**Platelet-activating factor acetylhydrolase 2, cytoplasmic (Pafah2), Rattus norvegicus**

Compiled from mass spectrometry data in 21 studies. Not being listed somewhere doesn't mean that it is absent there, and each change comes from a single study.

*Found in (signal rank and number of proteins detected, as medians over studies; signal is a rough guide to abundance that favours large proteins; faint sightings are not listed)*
- spermatids: #870 of 4200 (1 study)
- neurointermediate lobe of pituitary: #1500 of 7400 (2 studies, 1400 to 1500)
- spermatocytes: #1100 of 4300 (1 study)
- lung: #1300 of 5100 (3 studies, 1100 to 2400)
- kidney: #1500 of 5100 (5 studies, 1200 to 2500)
- INS-1 832/13 cells: #1400 of 3200 (1 study)
- spinal cord: #2000 of 5500 (2 studies, 980 to 3100)
- kidney tubules: #2200 of 5900 (1 study)
- testis: #1700 of 2900 (3 studies, 1700 to 3100)
- submandibular gland: #2400 of 4700 (1 study)
- glomerulus: #2800 of 6200 (1 study)
- Sertoli cells: #2500 of 4400 (1 study)
- INS-1 cells: #2900 of 5000 (1 study)
- INS-1E cells: #4500 of 10000 (1 study)
- cultured neuronal cells: #4200 of 6300 (1 study)
- heart: #4500 of 6700 (1 study)
- primitive heart tube: #4800 of 7100 (1 study)
- heart primordium: #5000 of 7200 (1 study)

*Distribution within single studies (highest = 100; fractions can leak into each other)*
- kidney 100, lung 69, testis 48

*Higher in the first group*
- Tbx18 transduction vs GFP transduction — neonatal rat ventricular myocytes in culture — 1.7x (n=5)
- ATG5 knockout vs wild type — rat PC12 cells (total cell lysate) — 3x (n=3)

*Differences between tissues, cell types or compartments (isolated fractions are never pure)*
- membrane fraction vs total lysate — Rattus norvegicus INS-1E cells — 1.8x lower (n=3)
- nucleus vs total lysate — Rattus norvegicus INS-1E cells — 3.8x lower (n=3)
- lung vs kidney — Rattus norvegicus — 1.5x lower (n=4)
- testis vs kidney — Rattus norvegicus — 1.9x lower (n=4)